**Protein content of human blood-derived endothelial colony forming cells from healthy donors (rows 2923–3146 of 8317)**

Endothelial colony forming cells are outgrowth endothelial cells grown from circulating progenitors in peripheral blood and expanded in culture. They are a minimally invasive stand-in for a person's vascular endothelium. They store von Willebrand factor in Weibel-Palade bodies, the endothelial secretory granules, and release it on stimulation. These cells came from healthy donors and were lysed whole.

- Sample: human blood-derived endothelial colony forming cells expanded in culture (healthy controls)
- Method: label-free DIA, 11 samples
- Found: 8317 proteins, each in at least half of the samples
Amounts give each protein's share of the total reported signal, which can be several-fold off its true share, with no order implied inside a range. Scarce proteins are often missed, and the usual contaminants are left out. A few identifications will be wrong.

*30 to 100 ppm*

| Gene name | Protein id | Protein name |
| --- | --- | --- |
| ABCF3 | Q9NUQ8 | ATP-binding cassette sub-family F member 3 |
| ACADSB | P45954 | Short/branched chain specific acyl-CoA dehydrogenase, mitochondrial |
| ACOX3 | O15254 | Peroxisomal acyl-coenzyme A oxidase 3 |
| ADAM17 | P78536 | Disintegrin and metalloproteinase domain-containing protein 17 |
| AGO2 | Q9UKV8 | Protein argonaute-2 |
| AHR | P35869 | Aryl hydrocarbon receptor |
| AKAP8L | Q9ULX6 | A-kinase anchor protein 8-like |
| AKT1S1 | Q96B36 | Proline-rich AKT1 substrate 1 |
| ANAPC1 | Q9H1A4 | Anaphase-promoting complex subunit 1 |
| APOOL | Q6UXV4 | MICOS complex subunit MIC27 |
| ARAP1 | Q96P48 | Arf-GAP with Rho-GAP domain, ANK repeat and PH domain-containing protein 1 |
| ARIH1 | Q9Y4X5 | E3 ubiquitin-protein ligase ARIH1 |
| ARMC10 | Q8N2F6 | Armadillo repeat-containing protein 10 |
| ATAD1 | Q8NBU5 | Outer mitochondrial transmembrane helix translocase |
| ATAD3B | Q5T9A4 | ATPase family AAA domain-containing protein 3B |
| ATG9A | Q7Z3C6 | Autophagy-related protein 9A |
| ATP9A | O75110 | Probable phospholipid-transporting ATPase IIA |
| ATXN2 | Q99700 | Ataxin-2 |
| BABAM1 | Q9NWV8 | BRISC and BRCA1-A complex member 1 |
| BACE2 | Q9Y5Z0 | Beta-secretase 2 |
| BPNT2 | Q9NX62 | Golgi-resident adenosine 3',5'-bisphosphate 3'-phosphatase |
| BUD31 | P41223 | Protein BUD31 homolog |
| BYSL | Q13895 | Bystin |
| C11orf98 | E9PRG8 | Uncharacterized protein C11orf98 |
| C1orf50 | Q9BV19 | Uncharacterized protein C1orf50 |
| CACNA2D1 | P54289 | Voltage-dependent calcium channel subunit alpha-2/delta-1 |
| CD40 | P25942 | Tumor necrosis factor receptor superfamily member 5 |
| CD46 | P15529 | Membrane cofactor protein |
| CDC42EP5 | Q6NZY7 | Cdc42 effector protein 5 |
| CELF2 | O95319 | CUGBP Elav-like family member 2 |
| CEP170 | Q5SW79 | Centrosomal protein of 170 kDa |
| CFDP1 | Q9UEE9 | Craniofacial development protein 1 |
| CHMP1B | Q7LBR1 | Charged multivesicular body protein 1b |
| CLP1 | Q92989 | Polyribonucleotide 5'-hydroxyl-kinase Clp1 |
| CLPB | Q9H078 | Mitochondrial disaggregase |
| COA6 | Q5JTJ3 | Cytochrome c oxidase assembly factor 6 homolog |
| COMMD1 | Q8N668 | COMM domain-containing protein 1 |
| COMMD5 | Q9GZQ3 | COMM domain-containing protein 5 |
| COPS7B | Q9H9Q2 | COP9 signalosome complex subunit 7b |
| CPSF1 | Q10570 | Cleavage and polyadenylation specificity factor subunit 1 |
| CPSF2 | Q9P2I0 | Cleavage and polyadenylation specificity factor subunit 2 |
| CRELD1 | Q96HD1 | Protein disulfide isomerase CRELD1 |
| CTTNBP2NL | Q9P2B4 | CTTNBP2 N-terminal-like protein |
| CWC27 | Q6UX04 | Spliceosome-associated protein CWC27 homolog |
| CYTH3/CYTH1/CYTH2 | O43739 | Cytohesin-3 |
| DAG1 | Q14118 | Dystroglycan 1 |
| DCK | P27707 | Deoxycytidine kinase |
| DCPS | Q96C86 | m7GpppX diphosphatase |
| DDX19B | Q9UMR2 | ATP-dependent RNA helicase DDX19B |
| DDX54 | Q8TDD1 | ATP-dependent RNA helicase DDX54 |
| DHODH | Q02127 | Dihydroorotate dehydrogenase (quinone), mitochondrial |
| DHRS1 | Q96LJ7 | Dehydrogenase/reductase SDR family member 1 |
| DIS3 | Q9Y2L1 | Exosome complex exonuclease RRP44 |
| DNAJC11 | Q9NVH1 | DnaJ homolog subfamily C member 11 |
| DNAJC2 | Q99543 | DnaJ homolog subfamily C member 2 |
| DRG2 | P55039 | Developmentally-regulated GTP-binding protein 2 |
| DUS3L | Q96G46 | tRNA-dihydrouridine(47) synthase [NAD(P)(+)]-like |
| EDC3 | Q96F86 | Enhancer of mRNA-decapping protein 3 |
| EFL1 | Q7Z2Z2 | Elongation factor-like GTPase 1 |
| EIF2B1 | Q14232 | Translation initiation factor eIF2B subunit alpha |
| EIF4G3 | O43432 | Eukaryotic translation initiation factor 4 gamma 3 |
| EPN2 | O95208 | Epsin-2 |
| ERAP2 | Q6P179 | Endoplasmic reticulum aminopeptidase 2 |
| ESS2 | Q96DF8 | Splicing factor ESS-2 homolog |
| ETFDH | Q16134 | Electron transfer flavoprotein-ubiquinone oxidoreductase, mitochondrial |
| EXOC6B | Q9Y2D4 | Exocyst complex component 6B |
| FGD4 | Q96M96 | FYVE, RhoGEF and PH domain-containing protein 4 |
| FHIP2A | Q5W0V3 | FHF complex subunit HOOK interacting protein 2A |
| FOXO1 | Q12778 | Forkhead box protein O1 |
| GABARAPL2 | P60520 | Gamma-aminobutyric acid receptor-associated protein-like 2 |
| GADD45GIP1 | Q8TAE8 | Large ribosomal subunit protein mL64 |
| GAK | O14976 | Cyclin-G-associated kinase |
| GALNT7 | Q86SF2 | N-acetylgalactosaminyltransferase 7 |
| GATAD2A | Q86YP4 | Transcriptional repressor p66-alpha |
| GHITM | Q9H3K2 | Growth hormone-inducible transmembrane protein |
| GLIPR2 | Q9H4G4 | Golgi-associated plant pathogenesis-related protein 1 |
| GLMP | Q8WWB7 | Glycosylated lysosomal membrane protein |
| GNB4 | Q9HAV0 | Guanine nucleotide-binding protein subunit beta-4 |
| GPAA1 | O43292 | GPI-anchor transamidase component GPAA1 |
| GPX7 | Q96SL4 | Glutathione peroxidase 7 |
| GSTT1 | P30711 | Glutathione S-transferase theta-1 |
| GUK1 | Q16774 | Guanylate kinase |
| HERC4 | Q5GLZ8 | Probable E3 ubiquitin-protein ligase HERC4 |
| HIP1 | O00291 | Huntingtin-interacting protein 1 |
| HLA-H | P01893 | Putative HLA class I histocompatibility antigen, alpha chain H |
| HSD17B11 | Q8NBQ5 | Estradiol 17-beta-dehydrogenase 11 |
| HSPA13 | P48723 | Heat shock 70 kDa protein 13 |
| HTATIP2 | Q9BUP3 | Protein HTATIP2 |
| ICMT | O60725 | Protein-S-isoprenylcysteine O-methyltransferase |
| IDH3G | P51553 | Isocitrate dehydrogenase [NAD] subunit gamma, mitochondrial |
| IGBP1 | P78318 | Immunoglobulin-binding protein 1 |
| IK | Q13123 | Protein Red |
| IMPDH1 | P20839 | Inosine-5'-monophosphate dehydrogenase 1 |
| IRAK3 | Q9Y616 | Interleukin-1 receptor-associated kinase 3 |
| ISG15 | P05161 | Ubiquitin-like protein ISG15 |
| ITPR2 | Q14571 | Inositol 1,4,5-trisphosphate-gated calcium channel ITPR2 |
| ITPRID2 | P28290 | Protein ITPRID2 |
| L3HYPDH | Q96EM0 | Trans-3-hydroxy-L-proline dehydratase |
| LIN7A/LIN7C | O14910 | Protein lin-7 homolog A |
| LRRFIP1 | Q32MZ4 | Leucine-rich repeat flightless-interacting protein 1 |
| LUC7L | Q9NQ29 | Putative RNA-binding protein Luc7-like 1 |
| LYN | P07948 | Tyrosine-protein kinase Lyn |
| MACROD1 | Q9BQ69 | ADP-ribose glycohydrolase MACROD1 |
| MAN2A1 | Q16706 | Alpha-mannosidase 2 |
| MAP7D1 | Q3KQU3 | MAP7 domain-containing protein 1 |
| MBD2 | Q9UBB5 | Methyl-CpG-binding domain protein 2 |
| MGAT1 | P26572 | Alpha-1,3-mannosyl-glycoprotein 2-beta-N-acetylglucosaminyltransferase |
| MGAT2 | Q10469 | Alpha-1,6-mannosyl-glycoprotein 2-beta-N-acetylglucosaminyltransferase |
| MICOS13 | Q5XKP0 | MICOS complex subunit MIC13 |
| MMUT | P22033 | Methylmalonyl-CoA mutase, mitochondrial |
| MRPL1 | Q9BYD6 | Large ribosomal subunit protein uL1m |
| MRPL18 | Q9H0U6 | Large ribosomal subunit protein uL18m |
| MRPL24 | Q96A35 | Large ribosomal subunit protein uL24m |
| MRPL40 | Q9NQ50 | Large ribosomal subunit protein mL40 |
| MRPS18B | Q9Y676 | Small ribosomal subunit protein mS40 |
| MRPS2 | Q9Y399 | Small ribosomal subunit protein uS2m |
| MRRF | Q96E11 | Ribosome-recycling factor, mitochondrial |
| MTHFD2 | P13995 | Bifunctional methylenetetrahydrofolate dehydrogenase/cyclohydrolase, mitochondrial |
| MTMR2 | Q13614 | Phosphatidylinositol-3,5-bisphosphate 3-phosphatase MTMR2 |
| MVB12A | Q96EY5 | Multivesicular body subunit 12A |
| MYO5C | Q9NQX4 | Unconventional myosin-Vc |
| NDUFA3 | O95167 | NADH dehydrogenase [ubiquinone] 1 alpha subcomplex subunit 3 |
| NEURL4 | Q96JN8 | Neuralized-like protein 4 |
| NFKB1 | P19838 | Nuclear factor NF-kappa-B p105 subunit |
| NHERF1 | O14745 | Na(+)/H(+) exchange regulatory cofactor NHE-RF1 |
| NOL9 | Q5SY16 | Polynucleotide 5'-hydroxyl-kinase NOL9 |
| NRCAM | Q92823 | Neuronal cell adhesion molecule |
| NRM | Q8IXM6 | Nurim |
| NUDT16 | Q96DE0 | U8 snoRNA-decapping enzyme |
| NUDT3 | O95989 | Diphosphoinositol polyphosphate phosphohydrolase 1 |
| NUP153 | P49790 | Nuclear pore complex protein Nup153 |
| NUP160 | Q12769 | Nuclear pore complex protein Nup160 |
| NUP188 | Q5SRE5 | Nucleoporin NUP188 |
| NUP58 | Q9BVL2 | Nucleoporin p58/p45 |
| NXF1 | Q9UBU9 | Nuclear RNA export factor 1 |
| OCIAD2 | Q56VL3 | OCIA domain-containing protein 2 |
| OPTN | Q96CV9 | Optineurin |
| P3H4 | Q92791 | Endoplasmic reticulum protein SC65 |
| PAM16 | Q9Y3D7 | Mitochondrial import inner membrane translocase subunit TIM16 |
| PCCB | P05166 | Propionyl-CoA carboxylase beta chain, mitochondrial |
| PDLIM2 | Q96JY6 | PDZ and LIM domain protein 2 |
| PEAR1 | Q5VY43 | Platelet endothelial aggregation receptor 1 |
| PHKG2 | P15735 | Phosphorylase b kinase gamma catalytic chain, liver/testis isoform |
| PIK3R4 | Q99570 | Phosphoinositide 3-kinase regulatory subunit 4 |
| PLGRKT | Q9HBL7 | Plasminogen receptor (KT) |
| PNKP | Q96T60 | Bifunctional polynucleotide phosphatase/kinase |
| POFUT2 | Q9Y2G5 | GDP-fucose protein O-fucosyltransferase 2 |
| POLDIP2 | Q9Y2S7 | Polymerase delta-interacting protein 2 |
| POP1 | Q99575 | Ribonucleases P/MRP protein subunit POP1 |
| POTEI/POTEJ/POTEKP | P0CG38 | POTE ankyrin domain family member I |
| PPP1R12C | Q9BZL4 | Protein phosphatase 1 regulatory subunit 12C |
| PPP2R5D | Q14738 | Serine/threonine-protein phosphatase 2A 56 kDa regulatory subunit delta isoform |
| PRR14 | Q9BWN1 | Proline-rich protein 14 |
| PRRC2A | P48634 | Protein PRRC2A |
| PSMG2 | Q969U7 | Proteasome assembly chaperone 2 |
| PTDSS1 | P48651 | Phosphatidylserine synthase 1 |
| PTER | Q96BW5 | N-acetyltaurine hydrolase |
| PTPRM | P28827 | Receptor-type tyrosine-protein phosphatase mu |
| PUS1 | Q9Y606 | Pseudouridylate synthase 1 homolog |
| PYCR1 | P32322 | Pyrroline-5-carboxylate reductase 1, mitochondrial |
| QNG1 | Q5T6V5 | Queuosine 5'-phosphate N-glycosylase/hydrolase |
| RAB3GAP2 | Q9H2M9 | Rab3 GTPase-activating protein non-catalytic subunit |
| RABAC1 | Q9UI14 | Prenylated Rab acceptor protein 1 |
| RABGEF1 | Q9UJ41 | Rab5 GDP/GTP exchange factor |
| RAP2C | Q9Y3L5 | Ras-related protein Rap-2c |
| RASSF2 | P50749 | Ras association domain-containing protein 2 |
| RBMS2 | Q15434 | RNA-binding motif, single-stranded-interacting protein 2 |
| RCL1 | Q9Y2P8 | RNA 3'-terminal phosphate cyclase-like protein |
| RFC2 | P35250 | Replication factor C subunit 2 |
| RHOJ | Q9H4E5 | Rho-related GTP-binding protein RhoJ |
| RILPL1 | Q5EBL4 | RILP-like protein 1 |
| RNF126 | Q9BV68 | E3 ubiquitin-protein ligase RNF126 |
| RNMT | O43148 | mRNA cap guanine-N(7) methyltransferase |
| RPP38 | P78345 | Ribonuclease P protein subunit p38 |
| RUSC2 | Q8N2Y8 | AP-4 complex accessory subunit RUSC2 |
| SCAMP4 | Q969E2 | Secretory carrier-associated membrane protein 4 |
| SCOC | Q9UIL1 | Short coiled-coil protein |
| SDF2L1 | Q9HCN8 | Stromal cell-derived factor 2-like protein 1 |
| SEC24B | O95487 | Protein transport protein Sec24B |
| SERF2 | P84101 | Small EDRK-rich factor 2 |
| SHOC2 | Q9UQ13 | Leucine-rich repeat protein SHOC-2 |
| SLC30A1 | Q9Y6M5 | Proton-coupled zinc antiporter SLC30A1 |
| SLC30A7 | Q8NEW0 | Zinc transporter 7 |
| SLC33A1 | O00400 | Acetyl-coenzyme A transporter 1 |
| SMARCA1 | P28370 | SWI/SNF-related matrix-associated actin-dependent regulator of chromatin subfamily A member 1 |
| SMARCA5 | O60264 | SWI/SNF-related matrix-associated actin-dependent regulator of chromatin subfamily A member 5 |
| SMARCC2 | Q8TAQ2 | SWI/SNF complex subunit SMARCC2 |
| SMCHD1 | A6NHR9 | Structural maintenance of chromosomes flexible hinge domain-containing protein 1 |
| SNAPIN | O95295 | SNARE-associated protein Snapin |
| SNRK | Q9NRH2 | SNF-related serine/threonine-protein kinase |
| SNX4 | O95219 | Sorting nexin-4 |
| STX5 | Q13190 | Syntaxin-5 |
| SUN1 | O94901 | SUN domain-containing protein 1 |
| SUPV3L1 | Q8IYB8 | ATP-dependent RNA helicase SUPV3L1, mitochondrial |
| SYAP1 | Q96A49 | Synapse-associated protein 1 |
| SYTL4 | Q96C24 | Synaptotagmin-like protein 4 |
| TACC1 | O75410 | Transforming acidic coiled-coil-containing protein 1 |
| TAF15 | Q92804 | TATA-binding protein-associated factor 2N |
| TBC1D9B | Q66K14 | TBC1 domain family member 9B |
| TBCEL | Q5QJ74 | Tubulin-specific chaperone cofactor E-like protein |
| TEX10 | Q9NXF1 | Testis-expressed protein 10 |
| TGFB1 | P01137 | Transforming growth factor beta-1 proprotein |
| TGOLN2 | O43493 | Trans-Golgi network integral membrane protein 2 |
| THOC2 | Q8NI27 | THO complex subunit 2 |
| THSD4 | Q6ZMP0 | Thrombospondin type-1 domain-containing protein 4 |
| TIMM10 | P62072 | Mitochondrial import inner membrane translocase subunit Tim10 |
| TMEM214 | Q6NUQ4 | Transmembrane protein 214 |
| TOMM20 | Q15388 | Mitochondrial import receptor subunit TOM20 homolog |
| TRAPPC12 | Q8WVT3 | Trafficking protein particle complex subunit 12 |
| TRAPPC5 | Q8IUR0 | Trafficking protein particle complex subunit 5 |
| TRIM16 | O95361 | Tripartite motif-containing protein 16 |
| TRIP12 | Q14669 | E3 ubiquitin-protein ligase TRIP12 |
| TSR1 | Q2NL82 | Pre-rRNA-processing protein TSR1 homolog |
| TSSC4 | Q9Y5U2 | U5 small nuclear ribonucleoprotein TSSC4 |
| TTC38 | Q5R3I4 | Tetratricopeptide repeat protein 38 |
| UBE3C | Q15386 | Ubiquitin-protein ligase E3C |
| UPP1 | Q16831 | Uridine phosphorylase 1 |
| VAMP7 | P51809 | Vesicle-associated membrane protein 7 |
| VWA5A | O00534 | von Willebrand factor A domain-containing protein 5A |
| XPO4 | Q9C0E2 | Exportin-4 |
| XPO5 | Q9HAV4 | Exportin-5 |
| YARS2 | Q9Y2Z4 | Tyrosine--tRNA ligase, mitochondrial |
| YME1L1 | Q96TA2 | ATP-dependent zinc metalloprotease YME1L1 |
| ZFAND1 | Q8TCF1 | AN1-type zinc finger protein 1 |